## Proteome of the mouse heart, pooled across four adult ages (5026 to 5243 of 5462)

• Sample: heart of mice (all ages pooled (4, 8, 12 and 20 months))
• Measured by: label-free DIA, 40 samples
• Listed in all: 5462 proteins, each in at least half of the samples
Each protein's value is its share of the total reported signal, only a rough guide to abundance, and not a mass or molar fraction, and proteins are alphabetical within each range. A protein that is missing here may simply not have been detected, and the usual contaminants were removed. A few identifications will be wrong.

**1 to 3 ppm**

| symbol | name |
| --- | --- |
| 2310002L09Rik | RIKEN cDNA 2310002L09 gene |
| Anapc1 | Anaphase-promoting complex subunit 1 |
| Arap1 | Arf-GAP with Rho-GAP domain, ANK repeat and PH domain-containing protein 1 |
| Asb10 | Ankyrin repeat and SOCS box protein 10 |
| Atg16l1 | Autophagy-related protein 16-1 |
| Atp6ap2 | Renin receptor |
| Borcs7 | BLOC-1-related complex subunit 7 |
| Ces1h | Carboxylic ester hydrolase |
| Chl1 | Neural cell adhesion molecule L1-like protein |
| Clcn7 | H(+)/Cl(-) exchange transporter 7 |
| Col5a2 | Collagen alpha-2(V) chain |
| Cux1 | Homeobox protein cut-like 1 |
| Cyfip2 | Cytoplasmic FMR1-interacting protein 2 |
| Cyp2b10 | Cytochrome P450 2B10 |
| Ddx3y | ATP-dependent RNA helicase DDX3Y |
| Enpp1 | Ectonucleotide pyrophosphatase/phosphodiesterase family member 1 |
| Fgfr1op2 | FGFR1 oncogene partner 2 homolog |
| Golga1 | Golgin subfamily A member 1 |
| Hapln1 | Hyaluronan and proteoglycan link protein 1 |
| Heatr5a | HEAT repeat-containing protein 5A |
| Htra1 | Serine protease HTRA1 |
| Ighv1-54 | Immunoglobulin heavy variable V1-54 |
| Ighv8-12 | Immunoglobulin heavy variable V8-12 |
| Igkv12-89 | Immunoglobulin kappa chain variable 12-89 |
| Kalrn | Kalirin |
| Kcnip2 | A-type potassium channel modulatory protein KCNIP2 |
| Kif2a | Kinesin-like protein KIF2A |
| Larp4 | La-related protein 4 |
| Lrrfip1 | Leucine-rich repeat flightless-interacting protein 1 |
| Lyar | Cell growth-regulating nucleolar protein |
| Map1a | Microtubule-associated protein 1A |
| Mbd2 | Methyl-CpG-binding domain protein 2 |
| Megf6 | Multiple epidermal growth factor-like domains protein 6 |
| Myo6 | Unconventional myosin-VI |
| Nfic | Nuclear factor 1 C-type |
| Nrip2 | Nuclear receptor-interacting protein 2 |
| P01878 | Ig alpha chain C region |
| Pak1ip1 | p21-activated protein kinase-interacting protein 1 |
| Paox | Peroxisomal N(1)-acetyl-spermine/spermidine oxidase |
| Pcif1 | mRNA (2'-O-methyladenosine-N(6)-)-methyltransferase |
| Pdia5 | Protein disulfide-isomerase A5 |
| Plekhf2 | Pleckstrin homology domain-containing family F member 2 |
| Polr2m | DNA-directed RNA polymerase II subunit GRINL1A |
| Ppp1r1b | Protein phosphatase 1 regulatory subunit 1B |
| Prmt7 | Protein arginine N-methyltransferase 7 |
| Psen1 | Presenilin-1 |
| Rbm17 | Splicing factor 45 |
| Rbm19 | Probable RNA-binding protein 19 |
| Rdh11 | Retinol dehydrogenase 11 |
| Sec14l2 | SEC14-like protein 2 |
| Sema7a | Semaphorin-7A |
| Sorcs2 | VPS10 domain-containing receptor SorCS2 |
| Stk4 | Serine/threonine-protein kinase 4 |
| Sulf2 | Extracellular sulfatase Sulf-2 |
| Sumf1 | Formylglycine-generating enzyme |
| Tmem222 | Transmembrane protein 222 |
| Ube4b | Ubiquitin conjugation factor E4 B |

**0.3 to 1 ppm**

| gene | description |
| --- | --- |
| 2410002F23Rik | RIKEN cDNA 2410002F23 gene |
| 2410004B18Rik | RIKEN cDNA 2410004B18 gene |
| Adck5 | Uncharacterized aarF domain-containing protein kinase 5 |
| Aida | Axin interactor, dorsalization-associated protein |
| Akr1c19 | Aldo-keto reductase family 1, member C19 |
| Aldh18a1 | Delta-1-pyrroline-5-carboxylate synthase |
| Amy1 | Alpha-amylase 1 |
| Ankzf1 | tRNA endonuclease ANKZF1 |
| Ap3s2 | AP-3 complex subunit sigma-2 |
| Ap4b1 | AP-4 complex subunit beta-1 |
| Ap4s1 | AP-4 complex subunit sigma-1 |
| Apcs | Serum amyloid P-component |
| Arhgap29 | Rho GTPase-activating protein 29 |
| Arhgap5 | Rho GTPase-activating protein 5 |
| Arhgef17 | Rho guanine nucleotide exchange factor 17 |
| Atg9a | Autophagy-related protein 9A |
| Atp9a | Probable phospholipid-transporting ATPase IIA |
| B3gat3 | Galactosylgalactosylxylosylprotein 3-beta-glucuronosyltransferase 3 |
| Bmal1 | Basic helix-loop-helix ARNT-like protein 1 |
| Bysl | Bystin |
| C1ra | Complement C1r-A subcomponent |
| C2cd2l | Phospholipid transfer protein C2CD2L |
| Camp | Cathelicidin antimicrobial peptide |
| Casp3 | Caspase-3 |
| Ccdc9 | Coiled-coil domain-containing protein 9 |
| Cdc37l1 | Hsp90 co-chaperone Cdc37-like 1 |
| Cdk16 | Cyclin-dependent kinase 16 |
| Cep170 | Centrosomal protein of 170 kDa |
| Cep250 | Centrosome-associated protein CEP250 |
| Chrm2 | Muscarinic acetylcholine receptor M2 |
| Cilp2 | Cartilage intermediate layer protein 2 |
| Cmtm8 | CKLF-like MARVEL transmembrane domain-containing protein 8 |
| Cnep1r1 | Nuclear envelope phosphatase-regulatory subunit 1 |
| Col2a1 | Collagen alpha-1(II) chain |
| Cpeb4 | Cytoplasmic polyadenylation element-binding protein 4 |
| Csnk1d | Casein kinase I isoform delta |
| Ctdp1 | RNA polymerase II subunit A C-terminal domain phosphatase |
| Cttnbp2nl | CTTNBP2 N-terminal-like protein |
| Cxcr5 | C-X-C chemokine receptor type 5 |
| Dab2ip | Disabled homolog 2-interacting protein |
| Ddhd2 | Triacylglycerol hydrolase DDHD2 |
| Dhrs13 | Dehydrogenase/reductase SDR family member 13 |
| Dhx32 | Putative pre-mRNA-splicing factor ATP-dependent RNA helicase DHX32 |
| Dhx38 | RNA helicase |
| Dido1 | Death-inducer obliterator 1 |
| Dis3 | Exosome complex exonuclease RRP44 |
| Dnajc9 | DnaJ homolog subfamily C member 9 |
| Dpf2 | Zinc finger protein ubi-d4 |
| Eepd1 | Endonuclease/exonuclease/phosphatase family domain-containing protein 1 |
| Efemp2 | EGF-containing fibulin-like extracellular matrix protein 2 |
| Eif2d | Eukaryotic translation initiation factor 2D |
| Eloa | Elongin-A |
| Eml3 | Echinoderm microtubule-associated protein-like 3 |
| Enpp6 | Glycerophosphocholine cholinephosphodiesterase ENPP6 |
| Erg | Transcriptional regulator ERG |
| Fbxl4 | F-box/LRR-repeat protein 4 |
| Fcer1g | High affinity immunoglobulin epsilon receptor subunit gamma |
| Fhip1a | FHF complex subunit HOOK-interacting protein 1A |
| Fhip1b | FHF complex subunit HOOK-interacting protein 1B |
| Filip1l | Filamin A-interacting protein 1-like |
| Fkbp11 | Peptidyl-prolyl cis-trans isomerase FKBP11 |
| Fmr1 | Fragile X messenger ribonucleoprotein 1 |
| Folr2 | Folate receptor beta |
| Foxo3 | Forkhead box protein O3 |
| Frmd4a | FERM domain-containing protein 4A |
| Frmpd3 | FERM and PDZ domain-containing 3 |
| Gcc2 | GRIP and coiled-coil domain-containing protein 2 |
| Gck | Hexokinase-4 |
| Gpr180 | Integral membrane protein GPR180 |
| H2-Q7/H2-Q9 | H-2 class I histocompatibility antigen, Q7 alpha chain |
| Htt | Huntingtin |
| Ifit2 | Interferon-induced protein with tetratricopeptide repeats 2 |
| Ighv2-5 | Immunoglobulin heavy variable 2-5 |
| Igkv10-94 | Immunoglobulin kappa variable 10-94 |
| Igkv6-23 | Immunoglobulin kappa variable 6-23 |
| Igsf8 | Immunoglobulin superfamily member 8 |
| Impact | Protein IMPACT |
| Inpp4a | Inositol polyphosphate-4-phosphatase type I A |
| Ipo13 | Importin-13 |
| Itgb2 | Integrin beta-2 |
| Larp4b | La-related protein 4B |
| Ldaf1 | Lipid droplet assembly factor 1 |
| Lrrc2 | Leucine-rich repeat-containing protein 2 |
| Lrrn4 | Leucine-rich repeat neuronal protein 4 |
| Ltbp2 | Latent-transforming growth factor beta-binding protein 2 |
| Lzts3 | Leucine zipper putative tumor suppressor 3 |
| Map4k5 | Mitogen-activated protein kinase kinase kinase kinase 5 |
| Mdn1 | Midasin |
| Med30 | Mediator of RNA polymerase II transcription subunit 30 |
| Mif4gd | MIF4G domain-containing protein |
| Mios | GATOR2 complex protein MIOS |
| Mmachc | Cyanocobalamin reductase / alkylcobalamin dealkylase |
| Mrfap1 | MORF4 family-associated protein 1 |
| Mtmr1 | Phosphatidylinositol-3-phosphate phosphatase MTMR1 |
| Mtmr12 | Myotubularin-related protein 12 |
| Myd88 | Myeloid differentiation primary response protein MyD88 |
| Nckipsd | NCK-interacting protein with SH3 domain |
| Nelfe | Negative elongation factor E |
| Nmd3 | 60S ribosomal export protein NMD3 |
| Nop2 | 28S rRNA (cytosine-C(5))-methyltransferase |
| Nrm | Nurim |
| Nxn | Nucleoredoxin |
| Osbpl10 | Oxysterol-binding protein-related protein 10 |
| P2rx4 | P2X purinoceptor 4 |
| Paf1 | RNA polymerase II-associated factor 1 homolog |
| Pex1 | Peroxisomal ATPase PEX1 |
| Phactr2 | Phosphatase and actin regulator |
| Pitpnm1 | Membrane-associated phosphatidylinositol transfer protein 1 |
| Pitpnm2 | Membrane-associated phosphatidylinositol transfer protein 2 |
| Plekhf1 | Pleckstrin homology domain-containing family F member 1 |
| Prkar2b | cAMP-dependent protein kinase type II-beta regulatory subunit |
| Ptgr1 | Prostaglandin reductase 1 |
| Qrich1 | Transcriptional regulator QRICH1 |
| Ralgapa2 | Ral GTPase-activating protein subunit alpha-2 |
| Rbm15 | RNA-binding protein 15 |
| Rbpj | Recombining binding protein suppressor of hairless |
| Retreg3 | Reticulophagy regulator 3 |
| Rnaseh2c | Ribonuclease H2 subunit C |
| Rnf166 | E3 ubiquitin-protein ligase RNF166 |
| Sash1 | SAM and SH3 domain-containing protein 1 |
| Scarf1 | Scavenger receptor class F member 1 |
| Slc25a29 | Mitochondrial basic amino acids transporter |
| Slc47a1 | Multidrug and toxin extrusion protein 1 |
| Slc50a1 | Sugar transporter SWEET1 |
| Smarcd3 | SWI/SNF-related matrix-associated actin-dependent regulator of chromatin subfamily D member 3 |
| Sntb1 | Beta-1-syntrophin |
| Srbd1 | S1 RNA-binding domain-containing protein 1 |
| Src | Proto-oncogene tyrosine-protein kinase Src |
| Srsf9 | Serine/arginine-rich splicing factor 9 |
| Stard5 | StAR-related lipid transfer protein 5 |
| Ston1 | Stonin-1 |
| Stx18 | Syntaxin-18 |
| Stx5 | Syntaxin-5 |
| Synrg | Synergin gamma |
| Tap2 | Antigen peptide transporter 2 |
| Tdrp | Testis development-related protein |
| Thoc2 | THO complex subunit 2 |
| Tie1 | Tyrosine-protein kinase receptor Tie-1 |
| Tmem134 | Transmembrane protein 134 |
| Top3b | DNA topoisomerase 3-beta-1 |
| Tsc1 | Hamartin |
| Tubg1 | Tubulin gamma-1 chain |
| Ube3c | Ubiquitin-protein ligase E3C |
| Ubl3 | Ubiquitin-like protein 3 |
| Ubr2 | E3 ubiquitin-protein ligase UBR2 |
| Uox | Uricase |
| Usp2 | Ubiquitin carboxyl-terminal hydrolase 2 |
| Vezt | Vezatin |
| Vps33a | Vacuolar protein sorting-associated protein 33A |
| Vps37a | Vacuolar protein sorting-associated protein 37A |
| Wapl | Wings apart-like protein homolog |
| Wdr47 | WD repeat-containing protein 47 |
| Wdr91 | WD repeat-containing protein 91 |
| Wdtc1 | WD and tetratricopeptide repeats protein 1 |
| Yae1d1 | Yae1 domain-containing 1 |
| Zc3hc1 | Zinc finger C3HC-type protein 1 |
| Znf22 | Zinc finger protein 22 |
| Znf638 | Zinc finger protein 638 |
| Znf800 | Zinc finger protein 800 |
| Znf830 | Zinc finger protein 830 |
| Znfx1 | NFX1-type zinc finger-containing protein 1 |